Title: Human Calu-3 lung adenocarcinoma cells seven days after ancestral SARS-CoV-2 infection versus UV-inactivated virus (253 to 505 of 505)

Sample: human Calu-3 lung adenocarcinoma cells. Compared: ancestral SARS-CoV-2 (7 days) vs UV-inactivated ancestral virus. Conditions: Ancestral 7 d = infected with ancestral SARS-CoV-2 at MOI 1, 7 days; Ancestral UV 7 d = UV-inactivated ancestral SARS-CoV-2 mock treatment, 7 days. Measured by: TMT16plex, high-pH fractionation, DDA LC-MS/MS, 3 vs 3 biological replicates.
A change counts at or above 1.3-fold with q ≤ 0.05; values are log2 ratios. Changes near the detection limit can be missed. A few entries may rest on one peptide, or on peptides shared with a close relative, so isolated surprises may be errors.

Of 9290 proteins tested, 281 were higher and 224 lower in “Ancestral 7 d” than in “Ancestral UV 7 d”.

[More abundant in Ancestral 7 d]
TDRD7 – Tudor domain-containing protein 7  +0.7, 3/3 agree
PLAUR – Urokinase plasminogen activator surface receptor  +0.7, 3/3 agree
TFPI – Tissue factor pathway inhibitor  +0.7, 3/3 agree
CYP24A1 – 1,25-dihydroxyvitamin D(3) 24-hydroxylase, mitochondrial  +0.7, 3/3 agree
MAFK – Transcription factor MafK  +0.7, 3/3 agree
IFI35 – Interferon-induced 35 kDa protein  +0.7, 3/3 agree
H2BC26 – Histone H2B type 3-B  +0.7, 3/3 agree
BCAM – Basal cell adhesion molecule  +0.6, 3/3 agree
SLC3A2 – Amino acid transporter heavy chain SLC3A2  +0.6, 3/3 agree
BDNF – Neurotrophic factor BDNF precursor form  +0.6, 3/3 agree
CLSTN1 – Calsyntenin-1  +0.6, 3/3 agree
SEC16B – Protein transport protein Sec16B  +0.6, 3/3 agree
FOSB – Protein FosB  +0.6, 3/3 agree
OGFR – Opioid growth factor receptor  +0.6, 3/3 agree
THBS1 – Thrombospondin-1  +0.6, 3/3 agree
TRANK1 – TPR and ankyrin repeat-containing protein 1  +0.6, 3/3 agree
THEMIS2 – Protein THEMIS2  +0.6, 3/3 agree
SMOC1 – SPARC-related modular calcium-binding protein 1  +0.6, 3/3 agree
PSMB9 – Proteasome subunit beta type-9  +0.6, 3/3 agree
NET1 – Neuroepithelial cell-transforming gene 1 protein  +0.6, 3/3 agree
GTPBP2 – GTP-binding protein 2  +0.6, 3/3 agree
VGLL3 – Transcription cofactor vestigial-like protein 3  +0.6, 3/3 agree
IL4I1 – L-amino-acid oxidase  +0.6, 3/3 agree
LAMC2 – Laminin subunit gamma-2  +0.6, 3/3 agree
SEMA7A – Semaphorin-7A  +0.6, 3/3 agree
SEMA3B – Semaphorin-3B  +0.6, 3/3 agree
PSME2 – Proteasome activator complex subunit 2  +0.6, 3/3 agree
ZNF212 – Zinc finger protein 212  +0.6, 3/3 agree
NFIX – Nuclear factor 1 X-type  +0.6, 3/3 agree
TIMP3 – Metalloproteinase inhibitor 3  +0.6, 3/3 agree
SPOCK2 – Testican-2  +0.6, 3/3 agree
HEXIM2 – Protein HEXIM2  +0.6, 3/3 agree
PDE3A – cGMP-inhibited 3',5'-cyclic phosphodiesterase 3A  +0.6, 3/3 agree
PLEKHA4 – Pleckstrin homology domain-containing family A member 4  +0.5, 3/3 agree
P3H3 – Prolyl 3-hydroxylase 3  +0.5, 3/3 agree
CFH – Complement factor H  +0.5, 3/3 agree
ICAM1 – Intercellular adhesion molecule 1  +0.5, 3/3 agree
CDCP1 – CUB domain-containing protein 1  +0.5, 3/3 agree
VAMP5 – Vesicle-associated membrane protein 5  +0.5, 3/3 agree
MRPS28 – Small ribosomal subunit protein bS1m  +0.5, 3/3 agree
MTF1 – Metal regulatory transcription factor 1  +0.5, 3/3 agree
RSAD2 – S-adenosylmethionine-dependent nucleotide dehydratase RSAD2  +0.5, 3/3 agree
ITGA5 – Integrin alpha-5  +0.5, 3/3 agree
BAHCC1 – BAH and coiled-coil domain-containing protein 1  +0.5, 3/3 agree
OR7A10 – Olfactory receptor 7A10  +0.5, 3/3 agree
CKB – Creatine kinase B-type  +0.5, 3/3 agree
MYPOP – Myb-related transcription factor, partner of profilin  +0.5, 3/3 agree
H1-10 – Histone H1.10  +0.5, 3/3 agree
HLA-E – HLA class I histocompatibility antigen, alpha chain E  +0.5, 3/3 agree
FAM219A – Protein FAM219A  +0.5, 3/3 agree
ZCCHC3 – Zinc finger CCHC domain-containing protein 3  +0.5, 3/3 agree
PSME1 – Proteasome activator complex subunit 1  +0.5, 3/3 agree
ERAP2 – Endoplasmic reticulum aminopeptidase 2  +0.5, 3/3 agree
PSMB10 – Proteasome subunit beta type-10  +0.5, 3/3 agree
RNF223 – RING finger protein 223  +0.5, 3/3 agree
TLR3 – Toll-like receptor 3  +0.5, 3/3 agree
FILIP1L – Filamin A-interacting protein 1-like  +0.5, 3/3 agree
EHD4 – EH domain-containing protein 4  +0.5, 3/3 agree
BTBD16 – BTB/POZ domain-containing protein 16  +0.5, 3/3 agree
SLC7A5 – Large neutral amino acids transporter small subunit 1  +0.5, 3/3 agree
PVR – Poliovirus receptor  +0.5, 3/3 agree
FAM234A – Protein FAM234A  +0.5, 3/3 agree
ATF4 – Cyclic AMP-dependent transcription factor ATF-4  +0.5, 3/3 agree
ZNF674 – Zinc finger protein 674  +0.5, 3/3 agree
SLC43A3 – Equilibrative nucleobase transporter 1  +0.5, 3/3 agree
L1CAM – Neural cell adhesion molecule L1  +0.5, 3/3 agree
KLF4 – Krueppel-like factor 4  +0.5, 3/3 agree
HS3ST1 – Heparan sulfate glucosamine 3-O-sulfotransferase 1  +0.5, 3/3 agree
MSANTD7 – Myb/SANT-like DNA-binding domain-containing protein 7  +0.5, 3/3 agree
TRIM14 – Tripartite motif-containing protein 14  +0.5, 3/3 agree
NTHL1 – Endonuclease III-like protein 1  +0.5, 3/3 agree
LGALS3BP – Galectin-3-binding protein  +0.5, 3/3 agree
SLC39A8 – Metal cation symporter ZIP8  +0.5, 3/3 agree
COL22A1 – Collagen alpha-1(XXII) chain  +0.5, 3/3 agree
TAGLN – Transgelin  +0.5, 3/3 agree
AIPL1 – Aryl-hydrocarbon-interacting protein-like 1  +0.5, 3/3 agree
SLCO4A1 – Solute carrier organic anion transporter family member 4A1  +0.5, 3/3 agree
COL12A1 – Collagen alpha-1(XII) chain  +0.5, 3/3 agree
PMF1 – Polyamine-modulated factor 1  +0.5, 3/3 agree
ADAR – Double-stranded RNA-specific adenosine deaminase  +0.5, 3/3 agree
APOBEC3G – DNA dC->dU-editing enzyme APOBEC-3G  +0.5, 3/3 agree
R3HDM4 – R3H domain-containing protein 4  +0.5, 3/3 agree
FTL – Ferritin light chain  +0.5, 3/3 agree
CPB2 – Carboxypeptidase B2  +0.5, 3/3 agree
VWA1 – von Willebrand factor A domain-containing protein 1  +0.5, 3/3 agree
CYP2J2 – Cytochrome P450 2J2  +0.5, 3/3 agree
TSSC4 – U5 small nuclear ribonucleoprotein TSSC4  +0.5, 3/3 agree
PDE7A – High affinity 3',5'-cyclic-AMP phosphodiesterase 7A  +0.4, 3/3 agree
TMOD2 – Tropomodulin-2  +0.4, 3/3 agree
CD274 – Programmed cell death 1 ligand 1  +0.4, 3/3 agree
RASAL2 – Ras GTPase-activating protein nGAP  +0.4, 3/3 agree
BTN2A1 – Butyrophilin subfamily 2 member A1  +0.4, 3/3 agree
KCNH4 – Voltage-gated delayed rectifier potassium channel KCNH4  +0.4, 3/3 agree
MAFF – Transcription factor MafF  +0.4, 3/3 agree
STAT2 – Signal transducer and activator of transcription 2  +0.4, 3/3 agree
TNNC1 – Troponin C, slow skeletal and cardiac muscles  +0.4, 3/3 agree
SCNM1 – Sodium channel modifier 1  +0.4, 3/3 agree
SUCO – SUN domain-containing ossification factor  +0.4, 3/3 agree
CD99L2 – CD99 antigen-like protein 2  +0.4, 3/3 agree
NOMO3 – BOS complex subunit NOMO3  +0.4, 3/3 agree
ADD2 – Beta-adducin  +0.4, 3/3 agree
DUSP4 – Dual specificity protein phosphatase 4  +0.4, 3/3 agree
CFAP100 – Cilia- and flagella-associated protein 100  +0.4, 3/3 agree
DNAJB4 – DnaJ homolog subfamily B member 4  +0.4, 3/3 agree
VEGFA – Vascular endothelial growth factor A, long form  +0.4, 3/3 agree
S100A12 – Protein S100-A12  +0.4, 3/3 agree
ZFP36L1 – mRNA decay activator protein ZFP36L1  +0.4, 3/3 agree
TMC5 – Transmembrane channel-like protein 5  +0.4, 3/3 agree
PCDH1 – Protocadherin-1  +0.4, 3/3 agree
CACNG6 – Voltage-dependent calcium channel gamma-6 subunit  +0.4, 3/3 agree
TGFBI – Transforming growth factor-beta-induced protein ig-h3  +0.4, 3/3 agree
TMEM132A – Transmembrane protein 132A  +0.4, 3/3 agree
SLC1A5 – Neutral amino acid transporter B(0)  +0.4, 3/3 agree
CMTR1 – Cap-specific mRNA (nucleoside-2'-O-)-methyltransferase 1  +0.4, 3/3 agree
CD81 – CD81 antigen  +0.4, 3/3 agree
HSPG2 – Basement membrane-specific heparan sulfate proteoglycan core protein  +0.4, 3/3 agree
FOSL2 – Fos-related antigen 2  +0.4, 3/3 agree
GYG1 – Glycogenin-1  +0.4, 3/3 agree
OSMR – Oncostatin-M-specific receptor subunit beta  +0.4, 3/3 agree
ANGPTL4 – Angiopoietin-related protein 4  +0.4, 3/3 agree
PARP12 – Protein mono-ADP-ribosyltransferase PARP12  +0.4, 3/3 agree
LAMB3 – Laminin subunit beta-3  +0.4, 3/3 agree
CADM4 – Cell adhesion molecule 4  +0.4, 3/3 agree
APOL6 – Apolipoprotein L6  +0.4, 3/3 agree
CCDC71L – Coiled-coil domain-containing protein 71L  +0.4, 3/3 agree
TINAGL1 – Tubulointerstitial nephritis antigen-like  +0.4, 3/3 agree
ADGRG1 – Adhesion G-protein coupled receptor G1  +0.4, 3/3 agree
RNF31 – E3 ubiquitin-protein ligase RNF31  +0.4, 3/3 agree
SLFN5 – Schlafen family member 5  +0.4, 3/3 agree
NT5E – 5'-nucleotidase  +0.4, 3/3 agree
GDF5 – Growth/differentiation factor 5  +0.4, 3/3 agree
TGFB2 – Transforming growth factor beta-2 proprotein  +0.4, 3/3 agree
TRAM1 – Translocating chain-associated membrane protein 1  +0.4, 3/3 agree
TCOF1 – Treacle protein  +0.4, 3/3 agree
SPIRE1 – Protein spire homolog 1  +0.4, 3/3 agree
CLGN – Calmegin  +0.4, 3/3 agree
LAMA4 – Laminin subunit alpha-4  +0.4, 3/3 agree
NNMT – Nicotinamide N-methyltransferase  +0.4, 3/3 agree
IRF7 – Interferon regulatory factor 7  +0.4, 3/3 agree
CLSTN3 – Calsyntenin-3  +0.4, 3/3 agree
ERAP1 – Endoplasmic reticulum aminopeptidase 1  +0.4, 3/3 agree
ZC3H3 – Zinc finger CCCH domain-containing protein 3  +0.4, 3/3 agree
LAMA3 – Laminin subunit alpha-3  +0.4, 3/3 agree
ZCCHC17 – Zinc finger CCHC domain-containing protein 17  +0.4, 3/3 agree
PHF11 – PHD finger protein 11  +0.4, 3/3 agree
SLC26A6 – Solute carrier family 26 member 6  +0.4, 3/3 agree
ZGPAT – Zinc finger CCCH-type with G patch domain-containing protein  +0.4, 3/3 agree
SH2D4B – SH2 domain-containing protein 4B  +0.4, 3/3 agree
PTK2B – Protein-tyrosine kinase 2-beta  +0.4, 3/3 agree
AMD1 – S-adenosylmethionine decarboxylase proenzyme  +0.4, 3/3 agree
NRP1 – Neuropilin-1  +0.4, 3/3 agree
LARP6 – La-related protein 6  +0.4, 3/3 agree
CRB3 – Protein crumbs homolog 3  +0.4, 3/3 agree
KLHDC7B – Kelch domain-containing protein 7B  +0.4, 3/3 agree
GNL3 – Guanine nucleotide-binding protein-like 3  +0.4, 3/3 agree

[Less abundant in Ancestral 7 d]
RRAGB – Ras-related GTP-binding protein B  -0.5, 3/3 agree
MTURN – Maturin  -0.5, 3/3 agree
COQ4 – Ubiquinone biosynthesis protein COQ4 homolog, mitochondrial  -0.5, 3/3 agree
MUC5AC – Mucin-5AC  -0.5, 3/3 agree
MYRIP – Rab effector MyRIP  -0.5, 3/3 agree
HOMER2 – Homer protein homolog 2  -0.5, 3/3 agree
ETNK1 – Ethanolamine kinase 1  -0.5, 3/3 agree
DHRS1 – Dehydrogenase/reductase SDR family member 1  -0.5, 3/3 agree
APOBEC3C – DNA dC->dU-editing enzyme APOBEC-3C  -0.5, 3/3 agree
EFNB1 – Ephrin-B1  -0.4, 3/3 agree
ARL10 – ADP-ribosylation factor-like protein 10  -0.4, 3/3 agree
LAMTOR2 – Ragulator complex protein LAMTOR2  -0.4, 3/3 agree
ABTB1 – Ankyrin repeat and BTB/POZ domain-containing protein 1  -0.4, 3/3 agree
PLAU – Urokinase-type plasminogen activator  -0.4, 3/3 agree
ID1 – DNA-binding protein inhibitor ID-1  -0.4, 3/3 agree
CMIP – C-Maf-inducing protein  -0.4, 3/3 agree
SIAE – Sialate O-acetylesterase  -0.4, 3/3 agree
CHCHD2 – Coiled-coil-helix-coiled-coil-helix domain-containing protein 2  -0.4, 3/3 agree
GMCL1 – Germ cell-less protein-like 1  -0.4, 3/3 agree
ITFG1 – T-cell immunomodulatory protein  -0.4, 3/3 agree
CMBL – Carboxymethylenebutenolidase homolog  -0.4, 3/3 agree
GJB1 – Gap junction beta-1 protein  -0.4, 3/3 agree
C11orf52 – Uncharacterized protein C11orf52  -0.4, 3/3 agree
NR1H4 – Bile acid receptor  -0.4, 3/3 agree
SORT1 – Sortilin  -0.4, 3/3 agree
SYNE2 – Nesprin-2  -0.4, 3/3 agree
SCD – Stearoyl-CoA desaturase  -0.4, 3/3 agree
MAOA – Amine oxidase [flavin-containing] A  -0.4, 3/3 agree
CFTR – Cystic fibrosis transmembrane conductance regulator  -0.4, 3/3 agree
ASAH1 – Acid ceramidase  -0.4, 3/3 agree
MAP2K6 – Dual specificity mitogen-activated protein kinase kinase 6  -0.4, 3/3 agree
ANXA4 – Annexin A4  -0.4, 3/3 agree
PSRC1 – Proline/serine-rich coiled-coil protein 1  -0.4, 3/3 agree
NQO1 – NAD(P)H dehydrogenase [quinone] 1  -0.4, 3/3 agree
PRSS33 – Serine protease 33  -0.4, 3/3 agree
PTP4A2 – Protein tyrosine phosphatase type IVA 2  -0.4, 3/3 agree
CPD – Carboxypeptidase D  -0.4, 3/3 agree
LSS – Lanosterol synthase  -0.4, 3/3 agree
GGH – Gamma-glutamyl hydrolase  -0.4, 3/3 agree
EEIG2 – EEIG family member 2  -0.4, 3/3 agree
ATP2B4 – Plasma membrane calcium-transporting ATPase 4  -0.4, 3/3 agree
RNF14 – E3 ubiquitin-protein ligase RNF14  -0.4, 3/3 agree
UGGT1 – UDP-glucose:glycoprotein glucosyltransferase 1  -0.4, 3/3 agree
ACOX2 – Peroxisomal acyl-coenzyme A oxidase 2  -0.4, 3/3 agree
SLC37A3 – Sugar phosphate exchanger 3  -0.4, 3/3 agree
SYT13 – Synaptotagmin-13  -0.4, 3/3 agree
KIF20A – Kinesin-like protein KIF20A  -0.4, 3/3 agree
CTNND2 – Catenin delta-2  -0.4, 3/3 agree
GALC – Galactocerebrosidase  -0.4, 3/3 agree
SLC25A16 – Solute carrier family 25 member 16  -0.4, 3/3 agree
GLT8D1 – Glycosyltransferase 8 domain-containing protein 1  -0.4, 3/3 agree
TCN1 – Transcobalamin-1  -0.4, 3/3 agree
FAR2 – Fatty acyl-CoA reductase 2  -0.4, 3/3 agree
DYNC2H1 – Cytoplasmic dynein 2 heavy chain 1  -0.4, 3/3 agree
LONRF2 – LON peptidase N-terminal domain and RING finger protein 2  -0.4, 3/3 agree
FHAD1 – Forkhead-associated domain-containing protein 1  -0.4, 3/3 agree
UNG – Uracil-DNA glycosylase  -0.4, 3/3 agree
VTCN1 – V-set domain-containing T-cell activation inhibitor 1  -0.4, 3/3 agree
SPATA2L – Spermatogenesis-associated protein 2-like protein  -0.4, 3/3 agree
TSPAN6 – Tetraspanin-6  -0.4, 3/3 agree
MROH1 – Maestro heat-like repeat-containing protein family member 1  -0.4, 3/3 agree
AAMDC – Mth938 domain-containing protein  -0.4, 3/3 agree
LGALS4 – Galectin-4  -0.4, 3/3 agree
WDR54 – WD repeat-containing protein 54  -0.4, 3/3 agree
SCIN – Scinderin  -0.4, 3/3 agree
ENDOG – Endonuclease G, mitochondrial  -0.4, 3/3 agree
USH1C – Harmonin  -0.4, 3/3 agree
TRPV4 – Transient receptor potential cation channel subfamily V member 4  -0.4, 3/3 agree
CD63 – CD63 antigen  -0.4, 3/3 agree
CAMKMT – Calmodulin-lysine N-methyltransferase  -0.4, 3/3 agree
RRAGC – Ras-related GTP-binding protein C  -0.4, 3/3 agree
TIMM8B – Mitochondrial import inner membrane translocase subunit Tim8 B  -0.4, 3/3 agree
TMEM134 – Transmembrane protein 134  -0.4, 3/3 agree
CDKN2AIPNL – CDKN2AIP N-terminal-like protein  -0.4, 3/3 agree
ARL4C – ADP-ribosylation factor-like protein 4C  -0.4, 3/3 agree
CEP55 – Centrosomal protein of 55 kDa  -0.4, 3/3 agree
PTGR2 – Prostaglandin reductase 2  -0.4, 3/3 agree
ATL3 – Atlastin-3  -0.4, 3/3 agree
KDELR3 – ER lumen protein-retaining receptor 3  -0.4, 3/3 agree
HAT1 – Histone acetyltransferase type B catalytic subunit  -0.4, 3/3 agree
CEP70 – Centrosomal protein of 70 kDa  -0.4, 3/3 agree
MCF2L – Guanine nucleotide exchange factor DBS  -0.4, 3/3 agree
MARCKSL1 – MARCKS-related protein  -0.4, 3/3 agree
SUMF1 – Formylglycine-generating enzyme  -0.4, 3/3 agree
CTSC – Dipeptidyl peptidase 1  -0.4, 3/3 agree
ITPA – Inosine triphosphate pyrophosphatase  -0.4, 3/3 agree
SPC25 – Kinetochore protein Spc25  -0.4, 3/3 agree
GSDME – Gasdermin-E  -0.4, 3/3 agree
OPCML – Opioid-binding protein/cell adhesion molecule  -0.4, 3/3 agree
IFT122 – Intraflagellar transport protein 122 homolog  -0.4, 3/3 agree
LGALS3 – Galectin-3  -0.4, 3/3 agree
LHPP – Phospholysine phosphohistidine inorganic pyrophosphate phosphatase  -0.4, 3/3 agree
NR2F2 – COUP transcription factor 2  -0.4, 3/3 agree
IDI1 – Isopentenyl-diphosphate Delta-isomerase 1  -0.4, 3/3 agree
BRI3BP – BRI3-binding protein  -0.4, 3/3 agree
GAMT – Guanidinoacetate N-methyltransferase  -0.4, 3/3 agree
FBXO22 – F-box only protein 22  -0.4, 3/3 agree
DPM3 – Dolichol-phosphate mannosyltransferase subunit 3  -0.4, 3/3 agree